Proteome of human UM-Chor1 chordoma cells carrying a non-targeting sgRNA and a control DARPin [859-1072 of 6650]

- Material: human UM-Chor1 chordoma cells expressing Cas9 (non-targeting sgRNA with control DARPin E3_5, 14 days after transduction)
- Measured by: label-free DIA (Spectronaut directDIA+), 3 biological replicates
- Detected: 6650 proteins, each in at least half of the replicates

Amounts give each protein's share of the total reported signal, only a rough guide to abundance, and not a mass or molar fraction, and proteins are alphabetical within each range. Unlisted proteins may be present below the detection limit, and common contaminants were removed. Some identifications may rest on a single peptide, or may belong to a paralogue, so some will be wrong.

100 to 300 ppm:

| Gene | Description |
| --- | --- |
| AARS1 | Alanine--tRNA ligase, cytoplasmic |
| ABCF1 | ATP-binding cassette sub-family F member 1 |
| ABR | Active breakpoint cluster region-related protein |
| ACO2 | Aconitate hydratase, mitochondrial |
| ADISSP | Adipose-secreted signaling protein |
| AGK | Acylglycerol kinase, mitochondrial |
| AKR7A2 | Aflatoxin B1 aldehyde reductase member 2 |
| ALDH1L2 | Mitochondrial 10-formyltetrahydrofolate dehydrogenase |
| AP1G1 | AP-1 complex subunit gamma-1 |
| AP1M1 | AP-1 complex subunit mu-1 |
| AP3B1 | AP-3 complex subunit beta-1 |
| AP3D1 | AP-3 complex subunit delta-1 |
| AP3S1 | AP-3 complex subunit sigma-1 |
| APEH | Acylamino-acid-releasing enzyme |
| APEX1 | DNA repair nuclease/redox regulator APEX1 |
| ARFGAP1 | ADP-ribosylation factor GTPase-activating protein 1 |
| ARHGEF1 | Rho guanine nucleotide exchange factor 1 |
| ARPC5 | Actin-related protein 2/3 complex subunit 5 |
| ASL | Argininosuccinate lyase |
| ATP6V0A1 | V-type proton ATPase 116 kDa subunit a 1 |
| ATP6V0D1 | V-type proton ATPase subunit d 1 |
| ATP6V1C1 | V-type proton ATPase subunit C 1 |
| ATP6V1E1 | V-type proton ATPase subunit E 1 |
| CAB39L | Calcium-binding protein 39-like |
| CAD | Multifunctional protein CAD |
| CALM1/CALM2/CALM3 | Calmodulin-1 |
| CIRBP | Cold-inducible RNA-binding protein |
| CLPTM1L | Lipid scramblase CLPTM1L |
| COMT | Catechol O-methyltransferase |
| COPE | Coatomer subunit epsilon |
| CPPED1 | Serine/threonine-protein phosphatase CPPED1 |
| CPSF1 | Cleavage and polyadenylation specificity factor subunit 1 |
| CPT1A | Carnitine O-palmitoyltransferase 1, liver isoform |
| CRK | Adapter molecule crk |
| CTSL | Procathepsin L |
| CYB5R1 | NADH-cytochrome b5 reductase 1 |
| CYFIP2 | Cytoplasmic FMR1-interacting protein 2 |
| DCTN1 | Dynactin subunit 1 |
| DDAH1 | N(G),N(G)-dimethylarginine dimethylaminohydrolase 1 |
| DDB2 | DNA damage-binding protein 2 |
| DDX3X | ATP-dependent RNA helicase DDX3X |
| DDX42 | ATP-dependent RNA helicase DDX42 |
| DERA | Deoxyribose-phosphate aldolase |
| DHRS7 | Dehydrogenase/reductase SDR family member 7 |
| DPP3 | Dipeptidyl peptidase 3 |
| DPYSL4 | Dihydropyrimidinase-related protein 4 |
| DRG2 | Developmentally-regulated GTP-binding protein 2 |
| DTD1 | D-aminoacyl-tRNA deacylase 1 |
| DTYMK | Thymidylate kinase |
| ECHS1 | Enoyl-CoA hydratase, mitochondrial |
| EDIL3 | EGF-like repeat and discoidin I-like domain-containing protein 3 |
| EFTUD2 | 116 kDa U5 small nuclear ribonucleoprotein component |
| EIF3F | Eukaryotic translation initiation factor 3 subunit F |
| EIF4E | Eukaryotic translation initiation factor 4E |
| EMC2 | ER membrane protein complex subunit 2 |
| EML4 | Echinoderm microtubule-associated protein-like 4 |
| ENO2 | Gamma-enolase |
| ENSA | Alpha-endosulfine |
| EPRS1 | Bifunctional glutamate/proline--tRNA ligase |
| ETFA | Electron transfer flavoprotein subunit alpha, mitochondrial |
| FAH | Fumarylacetoacetase |
| FKBP10 | Peptidyl-prolyl cis-trans isomerase FKBP10 |
| FKBP4 | Peptidyl-prolyl cis-trans isomerase FKBP4 |
| FKBP9 | Peptidyl-prolyl cis-trans isomerase FKBP9 |
| GBA1 | Lysosomal acid glucosylceramidase |
| GCLM | Glutamate--cysteine ligase regulatory subunit |
| GFUS | GDP-L-fucose synthase |
| GMPS | GMP synthase [glutamine-hydrolyzing] |
| GNA12 | Guanine nucleotide-binding protein subunit alpha-12 |
| GNA13 | Guanine nucleotide-binding protein subunit alpha-13 |
| GNL1 | Guanine nucleotide-binding protein-like 1 |
| GPD2 | Glycerol-3-phosphate dehydrogenase, mitochondrial |
| GRHPR | Glyoxylate reductase/hydroxypyruvate reductase |
| GRWD1 | Glutamate-rich WD repeat-containing protein 1 |
| GSPT1 | Eukaryotic peptide chain release factor GTP-binding subunit ERF3A |
| GSTK1 | Glutathione S-transferase kappa 1 |
| HAGH | Hydroxyacylglutathione hydrolase, mitochondrial |
| HELZ2 | 3'-5' exoribonuclease HELZ2 |
| HIBADH | 3-hydroxyisobutyrate dehydrogenase, mitochondrial |
| HMGB2 | High mobility group protein B2 |
| HNRNPA0 | Heterogeneous nuclear ribonucleoprotein A0 |
| HNRNPF | Heterogeneous nuclear ribonucleoprotein F |
| HNRNPH3 | Heterogeneous nuclear ribonucleoprotein H3 |
| HNRNPR | Heterogeneous nuclear ribonucleoprotein R |
| HSPA4L | Heat shock 70 kDa protein 4L |
| IARS2 | Isoleucine--tRNA ligase, mitochondrial |
| IDE | Insulin-degrading enzyme |
| IFIT1 | Antiviral innate immune response effector IFIT1 |
| IFIT5 | Interferon-induced protein with tetratricopeptide repeats 5 |
| IGFBP7 | Insulin-like growth factor-binding protein 7 |
| ILK | Scaffold protein ILK |
| ITGA3 | Integrin alpha-3 |
| ITPR3 | Inositol 1,4,5-trisphosphate-gated calcium channel ITPR3 |
| KHSRP | Far upstream element-binding protein 2 |
| LCLAT1 | Lysocardiolipin acyltransferase 1 |
| LRRC57 | Leucine-rich repeat-containing protein 57 |
| LSS | Lanosterol synthase |
| LYPLA1 | Acyl-protein thioesterase 1 |
| MAN2B1 | Lysosomal alpha-mannosidase |
| MAP2K1 | Dual specificity mitogen-activated protein kinase kinase 1 |
| MCM5 | DNA replication licensing factor MCM5 |
| ME2 | NAD-dependent malic enzyme, mitochondrial |
| MED1 | Mediator of RNA polymerase II transcription subunit 1 |
| MGLL | Monoglyceride lipase |
| MGST3 | Glutathione S-transferase 3, mitochondrial |
| MOV10 | Helicase MOV-10 |
| MYADM | Myeloid-associated differentiation marker |
| MYOF | Myoferlin |
| NAP1L4 | Nucleosome assembly protein 1-like 4 |
| NEK7 | Serine/threonine-protein kinase Nek7 |
| NFKB2 | Nuclear factor NF-kappa-B p100 subunit |
| NIBAN2 | Protein Niban 2 |
| NIPSNAP2 | Protein NipSnap homolog 2 |
| NSDHL | Sterol-4-alpha-carboxylate 3-dehydrogenase, decarboxylating |
| NSFL1C | NSFL1 cofactor p47 |
| NSUN2 | RNA cytosine C(5)-methyltransferase NSUN2 |
| NT5DC3 | 5'-nucleotidase domain-containing protein 3 |
| NUDC | Nuclear migration protein nudC |
| OGA | Protein O-GlcNAcase |
| OGDH | 2-oxoglutarate dehydrogenase complex component E1 |
| OSBP | Oxysterol-binding protein 1 |
| PABPN1 | Polyadenylate-binding protein 2 |
| PAFAH1B1 | Platelet-activating factor acetylhydrolase IB subunit beta |
| PAFAH1B3 | Platelet-activating factor acetylhydrolase IB subunit alpha1 |
| PDCD10 | Programmed cell death protein 10 |
| PFAS | Phosphoribosylformylglycinamidine synthase |
| PFN2 | Profilin-2 |
| PGM2 | Phosphopentomutase |
| PLP2 | Proteolipid protein 2 |
| PNPO | Pyridoxine-5'-phosphate oxidase |
| PNPT1 | Polyribonucleotide nucleotidyltransferase 1, mitochondrial |
| PPP1R12A | Protein phosphatase 1 regulatory subunit 12A |
| PRKAR1A | cAMP-dependent protein kinase type I-alpha regulatory subunit |
| PRMT5 | Protein arginine N-methyltransferase 5 |
| PRPF8 | Pre-mRNA-processing-splicing factor 8 |
| PRXL2A | Peroxiredoxin-like 2A |
| PSMA5 | Proteasome subunit alpha type-5 |
| PSMB8 | Proteasome subunit beta type-8 |
| PSMB9 | Proteasome subunit beta type-9 |
| PSMD13 | 26S proteasome non-ATPase regulatory subunit 13 |
| PSMD4 | 26S proteasome non-ATPase regulatory subunit 4 |
| PSMD5 | 26S proteasome non-ATPase regulatory subunit 5 |
| PTPN11 | Tyrosine-protein phosphatase non-receptor type 11 |
| PURA | Transcriptional activator protein Pur-alpha |
| PURB | Transcriptional regulator protein Pur-beta |
| PYCR1 | Pyrroline-5-carboxylate reductase 1, mitochondrial |
| RAB21 | Ras-related protein Rab-21 |
| RBM39 | RNA-binding protein 39 |
| RBMX | RNA-binding motif protein, X chromosome |
| RDH11 | Retinol dehydrogenase 11 |
| REEP5 | Receptor expression-enhancing protein 5 |
| RELA | Transcription factor p65 |
| RER1 | Protein RER1 |
| ROCK2 | Rho-associated protein kinase 2 |
| RPA1 | Replication protein A 70 kDa DNA-binding subunit |
| RPS27 | Small ribosomal subunit protein eS27 |
| RPS27A | Ubiquitin-ribosomal protein eS31 fusion protein |
| RPS29 | Small ribosomal subunit protein uS14 |
| RRP12 | RRP12-like protein |
| RUVBL2 | RuvB-like 2 |
| S100A13 | Protein S100-A13 |
| SAE1 | SUMO-activating enzyme subunit 1 |
| SEC23B | Protein transport protein Sec23B |
| SEC24C | Protein transport protein Sec24C |
| SEPTIN10 | Septin-10 |
| SEPTIN11 | Septin-11 |
| SEPTIN8 | Septin-8 |
| SERBP1 | SERPINE1 mRNA-binding protein 1 |
| SERPINB6 | Serpin B6 |
| SF3B1 | Splicing factor 3B subunit 1 |
| SF3B3 | Splicing factor 3B subunit 3 |
| SHMT1 | Serine hydroxymethyltransferase, cytosolic |
| SIGMAR1 | Sigma non-opioid intracellular receptor 1 |
| SLC25A24 | Mitochondrial adenyl nucleotide antiporter SLC25A24 |
| SLC27A4 | Long-chain fatty acid transport protein 4 |
| SNRNP200 | U5 small nuclear ribonucleoprotein 200 kDa helicase |
| SNRPA1 | U2 small nuclear ribonucleoprotein A' |
| SNRPD1 | Small nuclear ribonucleoprotein Sm D1 |
| SNX12 | Sorting nexin-12 |
| SNX2 | Sorting nexin-2 |
| SORD | Sorbitol dehydrogenase |
| SPCS2 | Signal peptidase complex subunit 2 |
| SPR | Sepiapterin reductase |
| SRP9 | Signal recognition particle 9 kDa protein |
| SRSF6 | Serine/arginine-rich splicing factor 6 |
| STOML2 | Stomatin-like protein 2, mitochondrial |
| STRAP | Serine-threonine kinase receptor-associated protein |
| SUGT1 | Protein SGT1 homolog |
| TAP1 | Antigen peptide transporter 1 |
| TAP2 | Antigen peptide transporter 2 |
| TBCA | Tubulin-specific chaperone A |
| TBXT | T-box transcription factor T |
| TECR | Very-long-chain enoyl-CoA reductase |
| TIPRL | TIP41-like protein |
| TM9SF3 | Transmembrane 9 superfamily member 3 |
| TMED2 | Transmembrane emp24 domain-containing protein 2 |
| TMED7 | Transmembrane emp24 domain-containing protein 7 |
| TMX1 | Thioredoxin-related transmembrane protein 1 |
| TNKS1BP1 | 182 kDa tankyrase-1-binding protein |
| TOMM22 | Mitochondrial import receptor subunit TOM22 homolog |
| TUBA1C | Tubulin alpha-1C chain |
| UBA2 | SUMO-activating enzyme subunit 2 |
| UBA6 | Ubiquitin-like modifier-activating enzyme 6 |
| UBE2I | SUMO-conjugating enzyme UBC9 |
| UBE2V2 | Ubiquitin-conjugating enzyme E2 variant 2 |
| UFL1 | E3 UFM1-protein ligase 1 |
| UFM1 | Ubiquitin-fold modifier 1 |
| UGGT1 | UDP-glucose:glycoprotein glucosyltransferase 1 |
| VBP1 | Prefoldin subunit 3 |
| WDR77 | Methylosome protein WDR77 |
| XPO1 | Exportin-1 |
| YIF1A | Protein YIF1A |
| ZC3HAV1 | Zinc finger CCCH-type antiviral protein 1 |
| ZNF692 | Zinc finger protein 692 |